## CMPK1 (UMP-CMP kinase), Sus scrofa [Q29561]

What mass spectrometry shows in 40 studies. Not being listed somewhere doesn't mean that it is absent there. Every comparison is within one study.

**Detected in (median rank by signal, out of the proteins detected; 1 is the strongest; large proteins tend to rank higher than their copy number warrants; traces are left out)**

pancreas; #300 of 6500 (2 studies, 210 to 390)
stomach pylorus; #230 of 3000 (1 study)
duodenum; #250 of 3500 (1 study)
pancreatic ductal organoids; #390 of 8300 (1 study)
ileum; #260 of 3300 (1 study)
proximal colon; #280 of 3500 (1 study)
liver; #370 of 3700 (2 studies, 290 to 450)
cerebral cortex; #470 of 4600 (1 study)
jejunum; #270 of 1300 (1 study)
jejunum; #460 of 3500 (1 study)
cecum; #470 of 3500 (1 study)
lung; #540 of 4600 (1 study)
monocyte-derived macrophages; #110 of 170 (1 study)
distal colon; #510 of 3200 (1 study)
monocyte-derived macrophages (Sus scrofa with Suid alphaherpesvirus 1); #130 of 200 (1 study)
pituitary gland; #750 of 6400 (1 study)
kidney; #550 of 3300 (1 study)
articular cartilage; #220 of 520 (1 study)
endometrium; #710 of 5100 (1 study)
caudate nucleus; #720 of 5100 (1 study)
lung; #660 of 4200 (2 studies, 560 to 760)
stomach fundus; #510 of 2400 (1 study)
monocyte-derived macrophages (Sus scrofa with African swine fever virus); #190 of 270 (1 study)
longissimus dorsi muscle; #810 of 5100 (1 study)
small intestine submucosa; #420 of 1300 (1 study)
left ventricle; #820 of 5000 (1 study)
peripheral blood mononuclear cells; #650 of 2800 (1 study)
jejunum (Sus scrofa domesticus with Porcine epidemic diarrhea virus); #430 of 1300 (1 study)
skeletal muscle; #690 of 3000 (1 study)
vocal fold; #510 of 1600 (1 study)
right ventricle; #950 of 5000 (1 study)
left atrium; #1000 of 5200 (1 study)
right atrium; #1000 of 5200 (1 study)
lung lower lobe; #840 of 3200 (1 study)
lung upper lobe; #850 of 2900 (1 study)
anterior pituitary cells; #1300 of 6400 (1 study)
WSL cells; #1000 of 3300 (2 studies, 950 to 1100)
heart left ventricle; #870 of 2400 (2 studies, 840 to 900)
IPEC-J2 cells (Sus scrofa with Salmonella enterica); #840 of 2100 (1 study)
granulosa cells; #1200 of 3700 (2 studies, 1100 to 1200)
heart; #1000 of 2400 (1 study)
airway leukocytes; #1100 of 2400 (1 study)
IPEC-J2 cells; #1100 of 2000 (1 study)
breast; #1100 of 2200 (1 study)
sperm; #1200 of 1800 (1 study)
artery; #1300 of 2100 (1 study)
fermented sausage (Sus scrofa with Lactococcus lactis); #1300 of 1900 (1 study)

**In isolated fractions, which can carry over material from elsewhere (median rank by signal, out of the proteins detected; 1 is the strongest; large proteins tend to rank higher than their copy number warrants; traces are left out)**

seminal plasma, extracellular vesicles; #220 of 1700 (3 studies, 170 to 230)
liver, cytosol; #190 of 1300 (1 study)
kidney, cytosol; #250 of 1600 (1 study)
gastric parietal cells, tubulovesicles; #580 of 2400 (1 study)
gastric parietal cells, stimulation-associated vesicles; #610 of 2400 (1 study)

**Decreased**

PEDV infection vs uninfected control — jejunum of 7-day-old piglets — 1.9x (n=7)
postnatal day 1 vs adult — liver microsomes of Göttingen minipigs — 1.6x (n=4)
gestational day 108 vs adult — liver microsomes of Göttingen minipigs — 2.1x (n=4)